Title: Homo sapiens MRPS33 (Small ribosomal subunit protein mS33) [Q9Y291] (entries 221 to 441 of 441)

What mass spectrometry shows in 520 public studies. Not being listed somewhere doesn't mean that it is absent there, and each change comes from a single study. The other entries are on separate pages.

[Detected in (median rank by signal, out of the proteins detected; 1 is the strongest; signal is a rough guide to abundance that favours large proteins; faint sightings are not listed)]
* A549-ACE2 cells  rank 3400 of 5700 (1 study)
* gastric cancer cell lines  rank 3900 of 7500 (1 study)
* NCI-H292 cells  rank 3500 of 6000 (1 study)
* MIA PaCa-2 cells  rank 3600 of 6400 (4 studies, 2600 to 4100)
* patient-derived tumoroids  rank 3700 of 6600 (1 study)
* OCI-AML3 cells  rank 3000 of 4300 (1 study)
* SK-MEL-28 cells  rank 4700 of 11000 (1 study)
* esophagus  rank 3500 of 5900 (2 studies, 3300 to 3800)
* A-498 cells  rank 3900 of 7400 (1 study)
* kidney tubular epithelial cells  rank 4400 of 9200 (1 study)
* LPS141 cells  rank 3700 of 6600 (1 study)
* HFF-1 cells  rank 3400 of 5400 (3 studies, 2800 to 4600)
* bronchial epithelial cells (Homo sapiens with Severe acute respiratory syndrome coronavirus 2)  rank 3400 of 5400 (1 study)
* HFF-1 cells (Homo sapiens with Human betaherpesvirus 5)  rank 3300 of 5100 (1 study)
* GAMG cells  rank 3900 of 7000 (2 studies, 3600 to 4100)
* A2780 cells  rank 4000 of 7300 (3 studies, 2500 to 4200)
* TIG-3 cells  rank 3800 of 6700 (1 study)
* HFFF-TERT fibroblasts (Homo sapiens with Vaccinia virus)  rank 3500 of 5800 (1 study)
* bile duct  rank 3200 of 4600 (1 study)
* Hs 578T cells  rank 3500 of 5600 (2 studies, 3200 to 3800)
* U-87 MG cells  rank 4100 of 7900 (2 studies, 4000 to 4300)
* bronchial epithelial cells (Homo sapiens with Severe acute respiratory syndrome-related coronavirus)  rank 3400 of 5400 (1 study)
* A549 cells (Homo sapiens with Simian adenovirus Y25 with Severe acute respiratory syndrome coronavirus 2)  rank 3700 of 6400 (1 study)
* bone marrow mesenchymal stem cells  rank 3900 of 7100 (1 study)
* THP-1 cells (Homo sapiens with Semliki Forest virus)  rank 3300 of 4900 (1 study)
* DU145 cells  rank 3700 of 6200 (2 studies, 3000 to 4400)
* HPNE cells  rank 3300 of 4900 (1 study)
* iPSC-derived myoblasts  rank 3600 of 5700 (1 study)
* Ishikawa cells  rank 3900 of 6800 (1 study)
* N/TERT keratinocytes  rank 3200 of 4700 (1 study)
* ES-2 cells  rank 3300 of 4800 (1 study)
* SK-OV-3 cells  rank 3300 of 4900 (1 study)
* cultured cancer cells  rank 4300 of 8300 (1 study)
* RKO cells  rank 3700 of 5900 (3 studies, 3500 to 4300)
* SK-N-SH cells (Homo sapiens with Severe acute respiratory syndrome coronavirus 2)  rank 3200 of 4600 (1 study)
* LS174T cells  rank 3700 of 6000 (1 study)
* tumor pericytes  rank 3600 of 5600 (1 study)
* LGG275 astrocytoma cells  rank 3500 of 5300 (1 study)
* RCC4 cells  rank 3800 of 6300 (1 study)
* proximal tubular epithelial cells  rank 3800 of 6400 (1 study)
* ovarian tumor  rank 4300 of 8100 (2 studies, 4200 to 4500)
* giant cell tumor of bone cells  rank 4100 of 7000 (1 study)
* WM239A cells  rank 4100 of 7200 (1 study)
* BT-549 cells  rank 4100 of 7200 (2 studies, 3100 to 5100)
* SK-N-BE(2) cells  rank 3900 of 6600 (2 studies, 3500 to 4400)
* HMC3 cells  rank 4400 of 8100 (2 studies, 3600 to 5100)
* AGS cells  rank 3500 of 5300 (3 studies, 3400 to 4800)
* 1321N1 cells  rank 5100 of 11000 (1 study)
* vertebra  rank 3700 of 5700 (1 study)
* TT cells  rank 4400 of 8100 (1 study)
* OE33 cells  rank 3700 of 5500 (1 study)
* osteoblasts  rank 4200 of 7100 (1 study)
* transplanted colon organoids  rank 4100 of 6700 (1 study)
* organotypic epidermis  rank 4100 of 6700 (1 study)
* SK-N-BE(2) cells (Homo sapiens with Human alphaherpesvirus 3)  rank 3700 of 5600 (1 study)
* brain microvascular endothelial cells  rank 4100 of 6500 (2 studies, 3400 to 4700)
* brain organoids (Homo sapiens with Oropouche virus)  rank 3600 of 5200 (1 study)
* SIG-M5 cells  rank 3900 of 5800 (1 study)
* pelvis  rank 3700 of 5400 (1 study)
* D283 Med cells  rank 5000 of 9600 (1 study)
* stem cell-derived cerebral organoids  rank 3800 of 5600 (1 study)
* osteosarcoma cells  rank 4300 of 7100 (1 study)
* A549 cells (Homo sapiens with Human adenovirus C serotype 5)  rank 3800 of 5600 (1 study)
* GSC456 glioblastoma stem cells  rank 4300 of 7000 (1 study)
* adrenal gland  rank 4100 of 6300 (1 study)
* cerebral organoids  rank 4300 of 6800 (3 studies, 1500 to 4500)
* EGI-1 cells  rank 4000 of 5800 (1 study)
* liver sinusoidal endothelial cells  rank 4300 of 6800 (1 study)
* iPSC-derived cardiac cells  rank 4300 of 6800 (1 study)
* ME-1 cells  rank 4000 of 5800 (1 study)
* SKM-1 cells  rank 4100 of 6000 (1 study)
* OCI-AML5 cells  rank 4100 of 5900 (1 study)
* renal proximal tubular epithelial cells  rank 4200 of 6400 (1 study)
* kidney tubulointerstitium  rank 4400 of 6800 (1 study)
* KG-1a cells  rank 4100 of 6000 (1 study)
* MDA-MB-468 cells  rank 4400 of 6700 (3 studies, 3000 to 4400)
* OECM-1 cells  rank 4400 of 6700 (1 study)
* prefrontal cortex  rank 4900 of 8500 (1 study)
* Huh7 cells (Homo sapiens with SARS coronavirus)  rank 4300 of 6500 (1 study)
* foreskin fibroblasts  rank 5100 of 9000 (1 study)
* renal proximal tubular epithelial cells (Homo sapiens with BK polyomavirus)  rank 4300 of 6400 (1 study)
* PLB-985 cells  rank 4100 of 5900 (1 study)
* jejunal enterocytes  rank 4200 of 6200 (1 study)
* breast  rank 4400 of 6600 (2 studies, 4100 to 4700)
* SNU-C5 cells (Homo sapiens with Escherichia coli)  rank 5200 of 9100 (1 study)
* OV81.2 cells  rank 4600 of 7200 (1 study)
* cancer-associated fibroblasts  rank 4500 of 6700 (2 studies, 4200 to 4700)
* SNU-C5 cells  rank 4900 of 8000 (1 study)
* mesenchymal stem cells  rank 4500 of 6800 (1 study)
* fibroblasts (Homo sapiens with Human betaherpesvirus 5)  rank 4500 of 6900 (1 study)
* cholangiocytes  rank 4700 of 7500 (1 study)
* PSN1 cells  rank 5200 of 8900 (1 study)
* OVCAR-8 cells  rank 4500 of 6600 (1 study)
* cancer cell lines  rank 4600 of 6900 (2 studies, 4400 to 4800)
* liver metastasis  rank 4900 of 7000 (1 study)
* OCI-Ly1 cells  rank 5200 of 7900 (1 study)
* glioblastoma cells  rank 5500 of 8700 (2 studies, 4400 to 6600)
* lung  rank 5900 of 9800 (2 studies, 4500 to 7300)
* fibroblasts (Homo sapiens with Murine respirovirus)  rank 5100 of 7300 (1 study)
* RC-K8 cells  rank 5300 of 7800 (1 study)
* embryoid bodies  rank 5900 of 9500 (1 study)
* JJN-3 cells  rank 5800 of 8400 (1 study)
* head and neck squamous cell carcinoma tumor  rank 6200 of 9200 (1 study)

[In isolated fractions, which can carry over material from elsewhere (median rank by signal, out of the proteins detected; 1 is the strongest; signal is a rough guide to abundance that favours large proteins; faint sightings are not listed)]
* K562 cells, mitochondria soluble fraction  rank 230 of 2200 (1 study)
* HEK293T cells, mitoribosomes  rank 160 of 580 (1 study)
* HEK293T cells, mitochondria  rank 380 of 2800 (3 studies, 210 to 430)
* mammary epithelial cells, ribosomes  rank 260 of 880 (1 study)
* induced pluripotent stem cells, mitochondria-enriched membranes  rank 570 of 3300 (1 study)
* U2OS cells, mitochondria-enriched membranes  rank 630 of 3900 (1 study)
* U2OS cells, mitochondrial membranes  rank 630 of 3600 (1 study)
* umbilical vein endothelial cells, mitochondria (Homo sapiens with Acinetobacter baumannii)  rank 590 of 2600 (1 study)
* HEK293F cells, microsomes  rank 820 of 3500 (1 study)
* HEK293 cells, mitochondria  rank 740 of 2700 (3 studies, 150 to 1900)
* SK-N-AS cells, plasma membrane  rank 1100 of 4400 (1 study)
* MDA-MB-231 cells, membranes  rank 1200 of 4300 (1 study)

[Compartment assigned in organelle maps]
* mitochondrion  U2OS cells, Flp-In 293 cells, MRC-5 cells, fibroblasts, HFFF2 cells, HEK293 cells, THP-1 cells, iNeurons, iPSC-CMs

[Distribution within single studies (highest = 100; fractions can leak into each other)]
* upper aerodigestive tract cancer cell lines 100, biliary tract cancer cell lines 91, thyroid cancer cells 91, prostate cancer cell lines 73, down to haematopoietic and lymphoid cancer cell lines 44
* KYSE-270 cells 100, SU.86.86 cells 71, TT cells 55, COR-L24 cells 22
* HepG2 cells 100, SNU-182 cells 76, SNU-387 cells 74, PH5CH hepatocytes 66, down to Hep3B cells 29
* K562 cells 100, MCF7 cells 96, BLM cells 94, NCI-H2030 cells 79, down to LPS141 cells 48
* HepG2 cells 100, SNU-182 cells 76, SNU-387 cells 73, PH5CH-LTm cells 70, down to Hep3B cells 29
* KURAMOCHI cells 100, JHOC-5 cells 99, CaOV3 cells 84, A2780 cells 80, down to NIH:OVCAR-3 cells 39

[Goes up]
* triple-negative breast tumor vs matched adjacent non-tumor tissue — surgically resected breast tissue from patients with triple-negative breast cancer — 1.5-fold (n=9)
* 120 days of differentiation vs undifferentiated stem cells — human neocortex-derived neuroepithelial stem cell cultures — 1.7-fold (n=2)
* rosiglitazone vs solvent control — adipocytes differentiated in culture from stromal vascular fraction cells of human subcutaneous adipose tissue — 2.9-fold (n=7)
* menadione vs untreated — human DU145 prostate cancer cells — 1.7-fold (n=4)
* 5 µM FRB44 vs untreated — patient-derived GNS166 glioma stem cells cultured as adherent neural stem cell cultures — 1.6-fold (n=4)
* 5 µM FRB56 vs untreated — patient-derived GNS166 glioma stem cells cultured as adherent neural stem cell cultures — 1.9-fold (n=4)
* TGFB1 (10 ng/mL, 48 h) vs untreated — human HCCLM3 hepatocellular carcinoma cells — 1.7-fold (n=3)
* alternative oxidase expression vs none, in COX4I1/COX4I2 knockout cells — human HEK293 cells — 3-fold (n=3, technical repeats)
* MFN2-FLAG re-expression vs MFN2 knockout — human HEK293 cells — 1.6-fold (n=5)
* narciclasine (24 h) vs DMSO — human HMC3 microglial cells — 2.2-fold (n=3)
* Torin2 (24 h) vs DMSO — human HMC3 microglial cells — 2.4-fold (n=3)
* replicative senescent vs proliferative — NP-40-insoluble fraction of human IMR90 lung fibroblasts — 1.9-fold (n=4)
* day 60 vs day 5 of maturation, wild type — human iPSC-derived cardiomyocytes — 2.5-fold (n=3)
* day 13 of differentiation vs day 0 iPSCs — human Ff-I01 iPSCs differentiated into hepatocyte-like cells in 2D culture — 1.4-fold (n=3)
* day 17 of differentiation vs day 0 iPSCs — human Ff-I01 iPSCs differentiated into hepatocyte-like cells in 2D culture — 2-fold (n=2)
* day 21 of differentiation vs day 0 iPSCs — human Ff-I01 iPSCs differentiated into hepatocyte-like cells in 2D culture — 1.8-fold (n=3)
* chronic BRAF-inhibitor resistant vs parental, both DMSO-treated — human K029A melanoma cells — 1.8-fold (n=3)
* differentiation day 2 (48 h) vs proliferating myoblasts (day -1) — immortalized human KM155C25 skeletal muscle satellite cells — 1.3-fold (n=3)
* differentiation day 3 (72 h) vs proliferating myoblasts (day -1) — immortalized human KM155C25 skeletal muscle satellite cells — 1.5-fold (n=3)
* differentiation day 4 (96 h) vs proliferating myoblasts (day -1) — immortalized human KM155C25 skeletal muscle satellite cells — 1.5-fold (n=3)
* hepatocellular carcinoma tumor vs adjacent non-tumor tissue — liver tissue from patients with hepatocellular carcinoma — 3.2-fold (n=124)
* hepatocellular carcinoma tumor vs adjacent non-tumorous liver — immune cell-depleted cell pellets (tumor, hepatocyte and stromal cells) from liver tissue of patients with hepatocellular carcinoma — 3-fold (n=29)
* LNCaP prostate cancer cells vs benign RWPE-1 cells, both in MEM — human LNCaP prostate cancer cells vs human RWPE-1 benign prostate epithelial cells — 1.8-fold (n=3)
* M2a vs M1 polarization, both in 2D culture — human macrophages cultured on type I collagen — 2.7-fold (n=2)
* palbociclib (7 days) vs DMSO, in serum-containing medium — human MDA-MB-231 breast cancer cells — 1.3-fold (n=2)
* palbociclib (7 days) vs DMSO, serum-free medium for the last 24 h — human MDA-MB-231 breast cancer cells — 1.4-fold (n=3)
* radioresistant OE33R vs parental radiosensitive OE33P — human OE33 oesophageal adenocarcinoma cells — 1.6-fold (n=4)
* PRLX-93936 (500 nM, 10 h) vs DMSO — human PANC-1 pancreatic cancer cells — 2.8-fold (n=3)
* day 59 duct-like organoids vs day 13 pancreatic progenitors — pancreatic cells differentiated in vitro from human embryonic stem cell line HUES8 — 1.5-fold (n=3)
* retinoic acid in 10% FBS for 6 days vs undifferentiated — human SH-SY5Y neuroblastoma cells — 1.6-fold (n=3)
* differentiation for 10 days vs undifferentiated, wild type — human SH-SY5Y neuroblastoma cells — 1.7-fold (n=3)
* SW620 vs SW480 cells — human SW620 colorectal adenocarcinoma cells vs human SW480 colorectal adenocarcinoma cells — 1.5-fold (n=3)
* Semliki Forest virus infection vs mock — human THP-1 cells — 1.6-fold (n=4)
* MVA infection (12 h) vs mock-infected (12 h) — PMA-differentiated human THP-1 macrophages — 1.4-fold (n=2)
* MVA infection with cytosine arabinoside (12 h) vs mock-infected (12 h) — PMA-differentiated human THP-1 macrophages — 1.3-fold (n=2)

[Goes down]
* RTCB knockout vs non-targeting control, both pre-treated with interferon alpha — human A549 lung adenocarcinoma cells pre-treated with interferon alpha — quantified only in NTC control (n=4)
* LPS (24 h) vs untreated — differentiated polarized monolayers of human ARPE-19 cells — 3.2-fold (n=3)
* RS-35d (20 µM, 24 h) vs DMSO vehicle — human BxPC-3 pancreatic ductal adenocarcinoma cells — 8.7-fold (n=3)
* IMT1 (24 h) vs untreated — cultured human cancer cells — 2.6-fold (n=5)
* IMT1 (48 h) vs untreated — cultured human cancer cells — 4.5-fold (n=5)
* hESC-macrophage engraftment vs no macrophages, day 3 — engineered cardiac microtissues from human embryonic stem cell-derived cardiomyocytes and fibroblasts — 1.9-fold (n=7)
* day 25 vs day 0 of differentiation — human cerebral organoids derived from stem cells — 1.3-fold (n=4)
* day 43 vs day 0 of differentiation — human cerebral organoids derived from stem cells — 1.9-fold (n=4)
* day 70 vs day 0 of differentiation — human cerebral organoids derived from stem cells — 2.4-fold (n=4)
* day 120 vs day 0 of differentiation — human cerebral organoids derived from stem cells — 2.3-fold (n=4)
* GC7 vs untreated — human DU145 prostate cancer cells — quantified only in DU145 control (n=3)
* GTPBP8 knockout vs wild type — mitochondria isolated from human HEK293 cells — 2.7-fold (n=3)
* MFN2 knockout vs wild type — human HEK293 cells — 1.8-fold (n=5)
* COX6B1 knockout vs wild type — human HEK293 cells — 2.2-fold (n=3)
* ATP5F1B knockout vs wild type — human HEK293 cells — 2.2-fold (n=3)
* doxycycline-induced SPG7 E409Q vs uninduced (DMSO) — human HEK cells with inducible His-tagged SPG7 — 4.6-fold (n=5)
* chronic heat stress 39 °C for 4 days vs 37 °C, Hsp90α knockout — human HEK293T cells — 2.2-fold (n=3)
* ATP5PD knockout vs wild type — human HEK293T cells — 1.6-fold (n=3)
* HNF4A DNA-binding domain deletion vs wild type, at day 16 — immature hepatocytes (day 16 of differentiation) derived from human embryonic stem cells — 1.7-fold (n=4)
* elesclomol with CuCl2 vs vehicle (DMSO) — human HT-1080 fibrosarcoma cells — 1.4-fold (n=3)
* hydrogen peroxide (2 h, lysed 24 h later) vs untreated — proliferative early-passage human IMR90 lung fibroblasts — 2-fold (n=3)
* day 12 vs day 0 of neuronal differentiation — H9 human embryonic stem cells differentiating into induced neurons by NGN2 induction — 1.3-fold (n=2)
* day 28 of neuronal differentiation vs undifferentiated iPSCs — human KOLF2.1J iPSCs differentiated into neurons in culture — 1.7-fold (n=5)
* HSV-1 (MOI 0.1, 5 days) vs mock infection — human iPSC-derived (KOLF2.1J) neurons differentiated for 21 days — 1.9-fold (n=3)
* HSV-1 (MOI 1, 5 days) vs mock infection — human iPSC-derived (KOLF2.1J) neurons differentiated for 21 days — 2-fold (n=3)
* TGF-β1 (10 days) vs untreated — human MCF10A cells — 1.5-fold (n=2)
* TR-57 (150 nM, 48 h) vs DMSO vehicle — human MDA-MB-231 triple-negative breast cancer cells — 3.6-fold (n=11)
* BCL2 inhibitor (72 h) vs DMSO — human high-grade serous ovarian cancer cells — 2.6-fold (n=3)
* day 8 vs day 0 of neuronal induction, 2D culture — human ReNcell neural stem cells differentiated into neurons — 1.8-fold (n=2)
* day 18 vs day 0 of neuronal induction, 2D culture — human ReNcell neural stem cells differentiated into neurons — 1.4-fold (n=2)
* day 8 vs day 0 of neuronal induction, 3D culture — human ReNcell neural stem cells differentiated into neurons — 1.8-fold (n=2)
* day 18 vs day 0 of neuronal induction, 3D culture — human ReNcell neural stem cells differentiated into neurons — 2.4-fold (n=2)
* palbociclib alone (enlarged) vs palbociclib plus Torin1 for 6 days — human RPE1 cells arrested in G1 with palbociclib — 1.3-fold (n=3)
* 10 µM TBBPA vs DMSO (8 days) — in vitro differentiated human SGBS adipocytes — 1.7-fold (n=4)
* laminar shear stress vs static — human umbilical vein endothelial cells (HUVEC) cultured under flow or static conditions — 1.6-fold (n=4)
* 1 nM R1881 for 28 h vs DMSO — human VCaP prostate cancer cells after 2 days in hormone-deprived medium — 1.6-fold (n=3)

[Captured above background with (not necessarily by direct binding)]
* GFP-ELOF1 pull-down vs GFP alone, untreated — GFP pull-downs from chromatin-enriched fractions of human cells — 4.1-fold (n=4)
* mutant GFP-ELOF1 pull-down vs GFP alone, untreated — GFP pull-downs from chromatin-enriched fractions of human cells — 4.1-fold (n=4)
* RAF1-TurboID vs GFP-TurboID, both serum starved for 20 h — streptavidin pull-downs of biotinylated proteins from human cells with doxycycline-inducible TurboID fusions — quantified only in RAF1 serum starved (n=3)
* RAF1 catalytic domain-TurboID vs GFP-TurboID, both in full medium — streptavidin pull-downs of biotinylated proteins from human cells with doxycycline-inducible TurboID fusions — quantified only in CAT full medium (n=3)
* tcDNA phosphorothioate SSO pull-down vs beads alone — streptavidin bead pull-downs from lysates of differentiated human KM571 muscle cells — quantified only in tcDNA SSO (n=3)
* RING1B pull-down vs IgG control, cycling cells — anti-RING1B pull-downs from human fibroblasts vs anti-IgG pull-downs from human fibroblasts — 10-fold (n=3)
* PTBP1 decoy oligonucleotide pull-down vs scrambled oligonucleotide pull-down — biotinylated RNA oligonucleotide pull-downs from nuclear extract of human HEK293 cells — 10-fold (n=3)
* TurboID-RNF10 (24 h) pull-down vs TurboID-eGFP (6 h induction) pull-down — streptavidin pull-downs of biotinylated proteins from human HEK293 Flp-In cells expressing TurboID-RNF10 vs streptavidin pull-downs of biotinylated proteins from human HEK293 Flp-In cells expressing TurboID-eGFP — 3.6-fold (n=3)
* anti-TOMM20 antibody vs control IgG — antibody-guided proximity-labeling pull-downs from human HEK293T cells — 14-fold (n=3)
* H1.2 pull-down vs empty beads — Strep-Tactin pull-downs from human HEK293T cell lysate — 140-fold (n=3)
* H1.2 pull-down vs beads only — Strep-tag pull-downs from human HEK293T cell lysate with recombinant H1.2 bait vs Strep-tag pull-downs from human HEK293T cell lysate with no bait protein — 42-fold (n=3)
* GFP-TRIB3 pull-down vs GFP alone — anti-GFP pull-downs from human HEK293T cells transiently expressing GFP-fusion proteins — 10-fold (n=3)
* GFP-TRIB3 C-terminal deletion pull-down vs GFP alone — anti-GFP pull-downs from human HEK293T cells transiently expressing GFP-fusion proteins — 9.3-fold (n=3)
* LCA5 pull-down vs RAF1 control pull-down, in TTC30B knockout cells — Strep/FLAG-tag pull-downs from human HEK293T cells — 2.3-fold (n=4)
* LCA5 pull-down vs RAF1 control pull-down, in TTC30A/B double knockout cells — Strep/FLAG-tag pull-downs from human HEK293T cells — 4.3-fold (n=4)
* Flag-YTHDC1 pull-down vs empty vector pull-down — anti-FLAG pull-downs from human HEK293T cells — 5.9-fold (n=3)
* HA-tagged IGF2BP2 pull-down vs empty-vector control pull-down, mock-infected — anti-HA pull-downs from human Huh7.5 hepatoma cells — quantified only in IGF2BP2 mock (n=5)
* HA-tagged IGF2BP2 pull-down vs empty-vector control pull-down, Zika virus-infected — anti-HA pull-downs from human Huh7.5 hepatoma cells — quantified only in IGF2BP2 ZIKV (n=5)
* SRSF7-GFP pull-down vs GFP alone, both with DMSO-free untreated cells — anti-GFP pull-downs from human MDA-MB-231 cells expressing SRSF7-GFP vs anti-GFP pull-downs from human MDA-MB-231 cells expressing GFP — 5.3-fold (n=4)
* CXXC1 pull-down vs IgG control — anti-IgG, anti-CXXC1 and anti-SETD1 immunoprecipitations from human multiple myeloma cells — 3.6-fold (n=4)
* XPC-GFP pull-down vs GFP-NLS pull-down, both UV-C irradiated — anti-GFP pull-downs from human U2OS (FRT) XPC-knockout cells expressing GFP-tagged proteins — quantified only in XPC, UV (n=4)

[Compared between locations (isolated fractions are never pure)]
* membrane/organelle fraction vs cytosol, resting cells — Homo sapiens CD4+ T cells — 5.1-fold higher (n=3)
* cultured fibroblasts vs cultured keratinocytes — Homo sapiens — 2.8-fold lower (n=5)
* foreskin fibroblasts vs H9 embryonic stem cells — Homo sapiens — 1.5-fold lower (n=3)
* HCT116 vs HCT15 cells, both with BSA vehicle — Homo sapiens — 1.6-fold higher (n=6)
* nuclear fraction vs cytoplasmic fraction — Homo sapiens HEK293F cells — 3.2-fold higher (n=4)
* KURAMOCHI vs OVSAHO cells — Homo sapiens — 1.8-fold higher (n=6)
* KURAMOCHI vs NIHOVCAR3 cells — Homo sapiens — 2.5-fold higher (n=6)